HTH tetR-type domain-containing protein (PA14_44540), Pseudomonas aeruginosa

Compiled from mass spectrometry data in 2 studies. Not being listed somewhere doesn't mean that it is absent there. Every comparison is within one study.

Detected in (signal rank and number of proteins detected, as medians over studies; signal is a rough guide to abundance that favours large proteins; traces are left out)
- cultured cells	no. 2500 of 4400 (1 study)

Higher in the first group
- Pseudomonas aeruginosa PA14 liquid cultures | 3 h vs 1 h of growth | 1.6× (n=4)

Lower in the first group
- Pseudomonas aeruginosa UCBPP-PA14 cells in MOPS minimal medium | transition to carbon starvation (immediately after switch) vs 48 h nitrogen starvation | 2.2× (n=4)